# Subcellular compartment assignments of proteins in mouse E14TG2a embryonic stem cells by hyperLOPIT (1 to 330 of 2645)

Pluripotent mouse E14TG2a embryonic stem cells were gently lysed without detergent. Their membranes were separated by density-gradient ultracentrifugation, alongside a soluble cytosolic fraction and a detergent-based chromatin enrichment. Fractions were labelled with 10-plex tandem mass tags and measured by SPS-MS3. Each protein's distribution across the fractions was compared with known organelle markers to assign it to a compartment.

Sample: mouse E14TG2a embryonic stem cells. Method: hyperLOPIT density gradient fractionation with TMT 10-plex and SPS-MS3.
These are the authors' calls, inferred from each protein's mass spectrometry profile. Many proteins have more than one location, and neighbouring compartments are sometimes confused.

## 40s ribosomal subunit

| Gene | Protein name | Note |
| --- | --- | --- |
| Ankrd17 | Ankyrin repeat domain-containing protein 17 |  |
| Atxn2 | Ataxin-2 |  |
| Ddx1 | ATP-dependent RNA helicase DDX1 |  |
| Ddx20 | Probable ATP-dependent RNA helicase DDX20 |  |
| Eif2a | Eukaryotic translation initiation factor 2A |  |
| Eif2d | Eukaryotic translation initiation factor 2D |  |
| Eif4g1 | Eukaryotic translation initiation factor 4 gamma 1 |  |
| Eif4g2 | Eukaryotic translation initiation factor 4 gamma 2 |  |
| Fau | Ubiquitin-like FUBI-ribosomal protein eS30 fusion protein |  |
| Gemin5 | Gem-associated protein 5 |  |
| Larp1 | La-related protein 1 |  |
| Lsm12 | Protein LSM12 |  |
| Naca | Nascent polypeptide-associated complex subunit alpha |  |
| Pabpc1 | Polyadenylate-binding protein 1 |  |
| Purb | Transcriptional regulator protein Pur-beta | annotated in UniProt as nucleus |
| Rack1 | Small ribosomal subunit protein RACK1 |  |
| Rps10 | Small ribosomal subunit protein eS10 |  |
| Rps11 | Small ribosomal subunit protein uS17 |  |
| Rps12 | Small ribosomal subunit protein eS12 | annotated in UniProt as nucleus and nucleolus |
| Rps13 | Small ribosomal subunit protein uS15 |  |
| Rps14 | Small ribosomal subunit protein uS11 |  |
| Rps15 | Small ribosomal subunit protein uS19 |  |
| Rps15a | Small ribosomal subunit protein uS8 |  |
| Rps16 | Small ribosomal subunit protein uS9 |  |
| Rps17 | Small ribosomal subunit protein eS17 |  |
| Rps18 | Small ribosomal subunit protein uS13 |  |
| Rps19 | Small ribosomal subunit protein eS19 |  |
| Rps2 | Small ribosomal subunit protein uS5 |  |
| Rps20 | Small ribosomal subunit protein uS10 |  |
| Rps21 | Small ribosomal subunit protein eS21 |  |
| Rps23 | Small ribosomal subunit protein uS12 |  |
| Rps24 | Small ribosomal subunit protein eS24 |  |
| Rps25 | Small ribosomal subunit protein eS25 |  |
| Rps26 | Small ribosomal subunit protein eS26 |  |
| Rps28 | Small ribosomal subunit protein eS28 |  |
| Rps29 | Small ribosomal subunit protein uS14 |  |
| Rps3 | Small ribosomal subunit protein uS3 |  |
| Rps3a | Small ribosomal subunit protein eS1 |  |
| Rps4x | Small ribosomal subunit protein eS4 |  |
| Rps5 | Small ribosomal subunit protein uS7 |  |
| Rps6 | Small ribosomal subunit protein eS6 |  |
| Rps7 | Small ribosomal subunit protein eS7 |  |
| Rps8 | Small ribosomal subunit protein eS8 |  |
| Rps9 | Small ribosomal subunit protein uS4 |  |
| Rpsa | Small ribosomal subunit protein uS2 |  |

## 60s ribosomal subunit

| Gene | Protein name | Note |
| --- | --- | --- |
| Ddx6 | Probable ATP-dependent RNA helicase DDX6 |  |
| Dnaja2 | DnaJ homolog subfamily A member 2 | annotated in UniProt as membrane |
| Dpp9 | Dipeptidyl peptidase 9 |  |
| Drg1 | Developmentally-regulated GTP-binding protein 1 |  |
| Dtd2 | D-aminoacyl-tRNA deacylase 2 |  |
| Fam98a | Protein FAM98A |  |
| Fkbp3 | Peptidyl-prolyl cis-trans isomerase FKBP3 | annotated in UniProt as nucleus |
| Igf2bp1 | Insulin-like growth factor 2 mRNA-binding protein 1 |  |
| Igf2bp2 | Insulin-like growth factor 2 mRNA-binding protein 2 |  |
| Mthfd1 | C-1-tetrahydrofolate synthase, cytoplasmic |  |
| Naa20 | N-alpha-acetyltransferase 20 |  |
| Naa38 | N-alpha-acetyltransferase 38, NatC auxiliary subunit |  |
| Pa2g4 | Proliferation-associated protein 2G4 |  |
| Pelo | Protein pelota homolog |  |
| Rpl10 | Large ribosomal subunit protein uL16 |  |
| Rpl10a | Large ribosomal subunit protein uL1 |  |
| Rpl11 | Large ribosomal subunit protein uL5 |  |
| Rpl12 | Large ribosomal subunit protein uL11 |  |
| Rpl13 | Large ribosomal subunit protein eL13 |  |
| Rpl13a | Large ribosomal subunit protein uL13 |  |
| Rpl14 | Large ribosomal subunit protein eL14 |  |
| Rpl15 | Large ribosomal subunit protein eL15 |  |
| Rpl17 | Large ribosomal subunit protein uL22 |  |
| Rpl18 | Large ribosomal subunit protein eL18 |  |
| Rpl18a | Large ribosomal subunit protein eL20 |  |
| Rpl19 | Large ribosomal subunit protein eL19 |  |
| Rpl21 | Large ribosomal subunit protein eL21 |  |
| Rpl22 | Large ribosomal subunit protein eL22 |  |
| Rpl22l1 | Ribosomal protein eL22-like 1 |  |
| Rpl23 | Large ribosomal subunit protein uL14 |  |
| Rpl23a | Large ribosomal subunit protein uL23 |  |
| Rpl24 | Large ribosomal subunit protein eL24 |  |
| Rpl26 | Large ribosomal subunit protein uL24 |  |
| Rpl27 | Large ribosomal subunit protein eL27 |  |
| Rpl27a | Large ribosomal subunit protein uL15 |  |
| Rpl28 | Large ribosomal subunit protein eL28 |  |
| Rpl29 | Large ribosomal subunit protein eL29 |  |
| Rpl3 | Large ribosomal subunit protein uL3 |  |
| Rpl30 | Large ribosomal subunit protein eL30 |  |
| Rpl31 | Large ribosomal subunit protein eL31 |  |
| Rpl32 | Large ribosomal subunit protein eL32 |  |
| Rpl34 | Large ribosomal subunit protein eL34 |  |
| Rpl35 | Large ribosomal subunit protein uL29 |  |
| Rpl35a | Large ribosomal subunit protein eL33 |  |
| Rpl36 | Large ribosomal subunit protein eL36 |  |
| Rpl36a | Large ribosomal subunit protein eL42 |  |
| Rpl37 | Large ribosomal subunit protein eL37 |  |
| Rpl37a | Large ribosomal subunit protein eL43 |  |
| Rpl38 | Large ribosomal subunit protein eL38 |  |
| Rpl4 | Large ribosomal subunit protein uL4 |  |
| Rpl5 | Large ribosomal subunit protein uL18 |  |
| Rpl6 | Large ribosomal subunit protein eL6 |  |
| Rpl7 | Large ribosomal subunit protein uL30 |  |
| Rpl7a | Large ribosomal subunit protein eL8 |  |
| Rpl8 | Large ribosomal subunit protein uL2 |  |
| Rpl9 | Large ribosomal subunit protein uL6 |  |
| Rplp0 | Large ribosomal subunit protein uL10 |  |
| Rplp1 | Large ribosomal subunit protein P1 |  |
| Rplp2 | Large ribosomal subunit protein P2 |  |
| Sbds | Ribosome maturation protein SBDS |  |
| Top3b | DNA topoisomerase 3-beta-1 |  |
| Zc3h15 | Zinc finger CCCH domain-containing protein 15 |  |

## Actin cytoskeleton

| Symbol | Description | Note |
| --- | --- | --- |
| Abr | Active breakpoint cluster region-related protein | annotated in UniProt as cell projection and dendritic spine |
| Actbl2 | Beta-actin-like protein 2 |  |
| Actg2 | Actin, gamma-enteric smooth muscle |  |
| Actn1 | Alpha-actinin-1 |  |
| Actn4 | Alpha-actinin-4 |  |
| Agap1 | Arf-GAP with GTPase, ANK repeat and PH domain-containing protein 1 |  |
| Ak1 | Adenylate kinase isoenzyme 1 |  |
| Anxa2 | Annexin A2 | annotated in UniProt as secreted and extracellular space |
| Araf | Serine/threonine-protein kinase A-Raf |  |
| Cab39 | Calcium-binding protein 39 |  |
| Cdc42 | Cell division control protein 42 homolog |  |
| Cdc42bpb | Serine/threonine-protein kinase MRCK beta |  |
| Cfl1 | Cofilin-1 |  |
| Cfl2 | Cofilin-2 |  |
| Chmp3 | Charged multivesicular body protein 3 |  |
| Coro1b | Coronin-1B |  |
| Cul5 | Cullin-5 | annotated in UniProt as nucleus |
| Ddah1 | N(G),N(G)-dimethylarginine dimethylaminohydrolase 1 |  |
| Dvl2 | Segment polarity protein dishevelled homolog DVL-2 |  |
| Fscn1 | Fascin |  |
| Grb2 | Growth factor receptor-bound protein 2 |  |
| Kank3 | KN motif and ankyrin repeat domain-containing protein 3 |  |
| Lpp | Lipoma-preferred partner homolog |  |
| Marcks | Myristoylated alanine-rich C-kinase substrate |  |
| Myo9b | Unconventional myosin-IXb |  |
| Pdcd10 | Programmed cell death protein 10 |  |
| Pdlim1 | PDZ and LIM domain protein 1 |  |
| Phactr4 | Phosphatase and actin regulator 4 |  |
| Pip4k2b | Phosphatidylinositol 5-phosphate 4-kinase type-2 beta |  |
| Plekhf2 | Pleckstrin homology domain-containing family F member 2 | annotated in UniProt as early endosome membrane and endoplasmic reticulum |
| Pls1 | Plastin-1 |  |
| Pls3 | Plastin-3 |  |
| Prkaa1 | 5'-AMP-activated protein kinase catalytic subunit alpha-1 |  |
| Prkag1 | 5'-AMP-activated protein kinase subunit gamma-1 |  |
| Rheb | GTP-binding protein Rheb |  |
| Rsu1 | Ras suppressor protein 1 |  |
| Stk24 | Serine/threonine-protein kinase 24 |  |
| Tanc1 | Protein TANC1 | annotated in UniProt as postsynaptic density |
| Tax1bp1 | Tax1-binding protein 1 homolog |  |
| Tln1 | Talin-1 |  |
| Tpm1 | Tropomyosin alpha-1 chain |  |
| Tpm3 | Tropomyosin alpha-3 chain |  |
| Tpm4 | Tropomyosin alpha-4 chain |  |
| Ubxn6 | UBX domain-containing protein 6 |  |
| Vasp | Vasodilator-stimulated phosphoprotein |  |
| Wdr1 | WD repeat-containing protein 1 |  |

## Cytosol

| Symbol | Protein name | Note |
| --- | --- | --- |
| Aacs | Acetoacetyl-CoA synthetase |  |
| Aars1 | Alanine--tRNA ligase, cytoplasmic |  |
| Aarsd1 | Alanyl-tRNA editing protein Aarsd1 |  |
| Acat2 | Acetyl-CoA acetyltransferase, cytosolic |  |
| Acly | ATP-citrate synthase |  |
| Aco1 | Cytoplasmic aconitate hydratase |  |
| Acp1 | Low molecular weight phosphotyrosine protein phosphatase |  |
| Acy1 | Aminoacylase-1 |  |
| Adh5 | Alcohol dehydrogenase class-3 |  |
| Adi1 | Acireductone dioxygenase |  |
| Adss2 | Adenylosuccinate synthetase isozyme 2 |  |
| Ahcy | Adenosylhomocysteinase |  |
| Ahsa1 | Activator of 90 kDa heat shock protein ATPase homolog 1 |  |
| Akr1a1 | Aldo-keto reductase family 1 member A1 |  |
| Akr1b1 | Aldo-keto reductase family 1 member B1 |  |
| Aldh16a1 | Aldehyde dehydrogenase family 16 member A1 |  |
| Aldoa | Fructose-bisphosphate aldolase A |  |
| Aldoc | Fructose-bisphosphate aldolase C |  |
| Ankrd28 | Serine/threonine-protein phosphatase 6 regulatory ankyrin repeat subunit A |  |
| Anxa4 | Annexin A4 | annotated in UniProt as zymogen granule membrane |
| Anxa5 | Annexin A5 |  |
| Anxa6 | Annexin A6 |  |
| Anxa7 | Annexin A7 |  |
| Appl1 | DCC-interacting protein 13-alpha |  |
| Aprt | Adenine phosphoribosyltransferase |  |
| Arf4 | ADP-ribosylation factor 4 | annotated in UniProt as Golgi and membrane |
| Arhgap1 | Rho GTPase-activating protein 1 |  |
| Arhgdia | Rho GDP-dissociation inhibitor 1 |  |
| Arl3 | ADP-ribosylation factor-like protein 3 |  |
| Armc6 | Armadillo repeat-containing protein 6 |  |
| Asl | Argininosuccinate lyase |  |
| Asns | Asparagine synthetase [glutamine-hydrolyzing] |  |
| Asrgl1 | Isoaspartyl peptidase/L-asparaginase |  |
| Atg3 | Ubiquitin-like-conjugating enzyme ATG3 |  |
| Atg5 | Autophagy protein 5 |  |
| Atic | Bifunctional purine biosynthesis protein ATIC |  |
| Atox1 | Copper transport protein ATOX1 |  |
| Bag4 | BAG family molecular chaperone regulator 4 |  |
| Bcat1 | Branched-chain-amino-acid aminotransferase, cytosolic |  |
| Blmh | Bleomycin hydrolase |  |
| Blvrb | Flavin reductase (NADPH) |  |
| Bsdc1 | BSD domain-containing protein 1 |  |
| Ca2 | Carbonic anhydrase 2 |  |
| Cand2 | Cullin-associated NEDD8-dissociated protein 2 | annotated in UniProt as nucleus |
| Casp3 | Caspase-3 |  |
| Cbr1 | Carbonyl reductase [NADPH] 1 |  |
| Cbr3 | Carbonyl reductase [NADPH] 3 |  |
| Cdc37 | Hsp90 co-chaperone Cdc37 |  |
| Cdk4 | Cyclin-dependent kinase 4 |  |
| Chordc1 | Cysteine and histidine-rich domain-containing protein 1 |  |
| Ciao2b | Cytosolic iron-sulfur assembly component 2B |  |
| Ckb | Creatine kinase B-type |  |
| Cmpk1 | UMP-CMP kinase |  |
| Cndp2 | Cytosolic non-specific dipeptidase |  |
| Coro7 | Coronin-7 |  |
| Cpne1 | Copine-1 |  |
| Cpne3 | Copine-3 |  |
| Crabp1 | Cellular retinoic acid-binding protein 1 |  |
| Crbn | Protein cereblon |  |
| Crkl | Crk-like protein |  |
| Crlf3 | Cytokine receptor-like factor 3 |  |
| Cstb | Cystatin-B |  |
| Cth | Cystathionine gamma-lyase |  |
| Ctps1 | CTP synthase 1 |  |
| Czib | CXXC motif containing zinc binding protein |  |
| Dbi | Acyl-CoA-binding protein | annotated in UniProt as endoplasmic reticulum and Golgi |
| Dctpp1 | dCTP pyrophosphatase 1 |  |
| Dera | Deoxyribose-phosphate aldolase |  |
| Dhfr | Dihydrofolate reductase |  |
| Dohh | Deoxyhypusine hydroxylase |  |
| Dpp3 | Dipeptidyl peptidase 3 |  |
| Dppa5a | Developmental pluripotency-associated protein 5A |  |
| Drg2 | Developmentally-regulated GTP-binding protein 2 |  |
| Eloc | Elongin-C | annotated in UniProt as nucleus |
| Elp2 | Elongator complex protein 2 |  |
| Eml2 | Echinoderm microtubule-associated protein-like 2 |  |
| Eno1 | Alpha-enolase |  |
| Enoph1 | Enolase-phosphatase E1 |  |
| Erc2 | ERC protein 2 |  |
| Esd | S-formylglutathione hydrolase |  |
| Fabp3 | Fatty acid-binding protein, heart |  |
| Fabp5 | Fatty acid-binding protein 5 |  |
| Fasn | Fatty acid synthase |  |
| Fbxo22 | F-box only protein 22 |  |
| Fbxo7 | F-box only protein 7 |  |
| Fhip2a | FHF complex subunit HOOK interacting protein 2A |  |
| Fkbp1a | Peptidyl-prolyl cis-trans isomerase FKBP1A |  |
| Fkbp4 | Peptidyl-prolyl cis-trans isomerase FKBP4 |  |
| Fnta | Protein farnesyltransferase/geranylgeranyltransferase type-1 subunit alpha |  |
| Fntb | Protein farnesyltransferase subunit beta |  |
| Gale | UDP-glucose 4-epimerase |  |
| Galk1 | Galactokinase |  |
| Galk2 | N-acetylgalactosamine kinase |  |
| Gapdh | Glyceraldehyde-3-phosphate dehydrogenase |  |
| Gart | Trifunctional purine biosynthetic protein adenosine-3 |  |
| Gca | Grancalcin |  |
| Gclc | Glutamate--cysteine ligase catalytic subunit |  |
| Gclm | Glutamate--cysteine ligase regulatory subunit |  |
| Gdi1 | Rab GDP dissociation inhibitor alpha |  |
| Gdi2 | Rab GDP dissociation inhibitor beta |  |
| Get3 | ATPase GET3 |  |
| Gfus | GDP-L-fucose synthase |  |
| Glo1 | Lactoylglutathione lyase |  |
| Glrx | Glutaredoxin-1 |  |
| Glrx3 | Glutaredoxin-3 |  |
| Gmfb | Glia maturation factor beta |  |
| Gmppb | Mannose-1-phosphate guanylyltransferase catalytic subunit beta |  |
| Gnpda1 | Glucosamine-6-phosphate deaminase 1 |  |
| Got1 | Aspartate aminotransferase, cytoplasmic |  |
| Gpi | Glucose-6-phosphate isomerase |  |
| Gpn1 | GPN-loop GTPase 1 |  |
| Gss | Glutathione synthetase |  |
| Gsta4 | Glutathione S-transferase A4 |  |
| Gstm1 | Glutathione S-transferase Mu 1 |  |
| Gstp1 | Glutathione S-transferase P 1 |  |
| Herc4 | Probable E3 ubiquitin-protein ligase HERC4 |  |
| Hint1 | Adenosine 5'-monophosphoramidase HINT1 |  |
| Hs1bp3 | HCLS1-binding protein 3 |  |
| Hsp90aa1 | Heat shock protein HSP 90-alpha |  |
| Hsp90ab1 | Heat shock protein HSP 90-beta |  |
| Hspa4 | Heat shock 70 kDa protein 4 |  |
| Hspa8 | Heat shock cognate 71 kDa protein |  |
| Hspb1 | Heat shock protein beta-1 |  |
| Hsph1 | Heat shock protein 105 kDa |  |
| Huwe1 | E3 ubiquitin-protein ligase HUWE1 |  |
| Idh1 | Isocitrate dehydrogenase [NADP] cytoplasmic |  |
| Igbp1 | Immunoglobulin-binding protein 1 |  |
| Impa1 | Inositol monophosphatase 1 |  |
| Impa2 | Inositol monophosphatase 2 |  |
| Isoc1 | Isochorismatase domain-containing protein 1 |  |
| Isyna1 | Inositol-3-phosphate synthase 1 |  |
| Itpa | Inosine triphosphate pyrophosphatase |  |
| Itpk1 | Inositol-tetrakisphosphate 1-kinase |  |
| Ivns1abp | Influenza virus NS1A-binding protein homolog |  |
| Jpt1 | Jupiter microtubule associated homolog 1 |  |
| Kntc1 | Kinetochore-associated protein 1 |  |
| Ldha | L-lactate dehydrogenase A chain |  |
| Ldhb | L-lactate dehydrogenase B chain |  |
| Lgals1 | Galectin-1 |  |
| Lta4h | Leukotriene A-4 hydrolase |  |
| Lztfl1 | Leucine zipper transcription factor-like protein 1 |  |
| Map2k2 | Dual specificity mitogen-activated protein kinase kinase 2 |  |
| Mapk3 | Mitogen-activated protein kinase 3 |  |
| Mdh1 | Malate dehydrogenase, cytoplasmic |  |
| Mea1 | Male-enhanced antigen 1 |  |
| Mical1 | [F-actin]-monooxygenase MICAL1 |  |
| Mien1 | Migration and invasion enhancer 1 |  |
| Mif | Macrophage migration inhibitory factor |  |
| Mindy3 | Ubiquitin carboxyl-terminal hydrolase MINDY-3 | annotated in UniProt as nucleus |
| Mms19 | MMS19 nucleotide excision repair protein homolog |  |
| Mri1 | Methylthioribose-1-phosphate isomerase |  |
| Mt2 | Metallothionein-2 |  |
| Mtap | S-methyl-5'-thioadenosine phosphorylase |  |
| Mtpn | Myotrophin |  |
| Myg1 | MYG1 exonuclease | annotated in UniProt as nucleus and nucleoplasm |
| Nap1l1 | Nucleosome assembly protein 1-like 1 |  |
| Nap1l4 | Nucleosome assembly protein 1-like 4 |  |
| Nars1 | Asparagine--tRNA ligase, cytoplasmic |  |
| Nisch | Nischarin |  |
| Nme1 | Nucleoside diphosphate kinase A |  |
| Nme2 | Nucleoside diphosphate kinase B |  |
| Npl | N-acetylneuraminate lyase |  |
| Nqo1 | NAD(P)H dehydrogenase [quinone] 1 |  |
| Nrbp1 | Nuclear receptor-binding protein |  |
| Nrdc | Nardilysin | annotated in UniProt as mitochondrion and cell projection |
| Nt5c | 5'(3')-deoxyribonucleotidase, cytosolic type |  |
| Nubp1 | Cytosolic Fe-S cluster assembly factor NUBP1 |  |
| Nudc | Nuclear migration protein nudC |  |
| Nudcd2 | NudC domain-containing protein 2 |  |
| Nudcd3 | NudC domain-containing protein 3 |  |
| Nudt3 | Diphosphoinositol polyphosphate phosphohydrolase 1 |  |
| Nudt4 | Diphosphoinositol polyphosphate phosphohydrolase 2 |  |
| Nudt5 | ADP-sugar pyrophosphatase | annotated in UniProt as nucleus |
| Nutf2 | Nuclear transport factor 2 |  |
| Oga | Protein O-GlcNAcase |  |
| Otub1 | Ubiquitin thioesterase OTUB1 |  |
| Otulin | Ubiquitin thioesterase otulin |  |

Proteasome core and regulatory subunits, ribosomal proteins, peroxisomal enzymes and mitochondrial matrix and inner-membrane proteins each group with their expected compartment. Some assignments reflect co-sedimentation rather than membership. RNA-binding proteins such as Ddx6 and Igf2bp1 fall with the 60S ribosome, and signalling proteins such as Grb2 and Cdc42 fall with the actin cytoskeleton.